**Abtb3 (Ankyrin repeat- and BTB/POZ domain-containing protein 3), Rattus norvegicus**

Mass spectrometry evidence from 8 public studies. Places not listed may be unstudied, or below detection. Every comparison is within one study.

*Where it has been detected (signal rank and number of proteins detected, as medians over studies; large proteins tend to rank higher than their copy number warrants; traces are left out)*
• spinal cord — no. 1200 of 6700 (2 studies, 490 to 1800)
• cerebellum molecular layer — no. 2700 of 5100 (1 study)
• frontal cortex — no. 3400 of 6700 (1 study)
• medial prefrontal cortex — no. 2900 of 4500 (1 study)
• hippocampus — no. 5400 of 8900 (2 studies, 4400 to 6400)
• INS-1E cells — no. 7000 of 10000 (1 study)

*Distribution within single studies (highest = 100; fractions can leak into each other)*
• fractions of INS-1E cells: nucleus 100, cytoplasm 30, whole 19, membranes 6

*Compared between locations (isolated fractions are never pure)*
• nucleus vs total lysate, in Rattus norvegicus INS-1E cells: 5.1× higher (n=3)